== Translation initiation factor eIF2B subunit gamma (EIF2B3) in Sus scrofa ==

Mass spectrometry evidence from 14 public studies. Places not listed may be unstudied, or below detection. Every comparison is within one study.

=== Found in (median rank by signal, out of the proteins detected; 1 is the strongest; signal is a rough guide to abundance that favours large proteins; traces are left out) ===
pituitary gland  #1400 of 6400 (1 study)
pancreatic ductal organoids  #1700 of 8300 (1 study)
pancreas  #1600 of 6500 (2 studies, 1400 to 1700)
artery  #1400 of 2100 (1 study)
liver  #2300 of 5600 (1 study)
longissimus dorsi muscle  #2200 of 5100 (1 study)
peripheral blood mononuclear cells  #1800 of 2800 (1 study)
caudate nucleus  #2500 of 5100 (1 study)
granulosa cells  #2300 of 4300 (1 study)
lung  #2800 of 6100 (1 study)
left atrium  #2600 of 5200 (1 study)
right ventricle  #2700 of 5000 (1 study)
left ventricle  #2700 of 5000 (1 study)
right atrium  #2800 of 5200 (1 study)
cerebral cortex  #2600 of 4600 (1 study)
lung  #2700 of 4600 (1 study)
endometrium  #3500 of 5100 (1 study)